**Plasmodium falciparum PF3D7_1333600 (U3 small nucleolar RNA-associated protein 4, putative)**

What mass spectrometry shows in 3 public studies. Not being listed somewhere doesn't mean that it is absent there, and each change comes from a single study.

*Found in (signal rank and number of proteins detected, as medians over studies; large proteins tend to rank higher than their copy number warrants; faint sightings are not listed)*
- asexual blood stage (Plasmodium falciparum with Homo sapiens): no. 1800 of 5900 (1 study)
- gametocytes: no. 2000 of 4300 (1 study)
- cultured cells: no. 2200 of 3800 (2 studies, 1600 to 2800)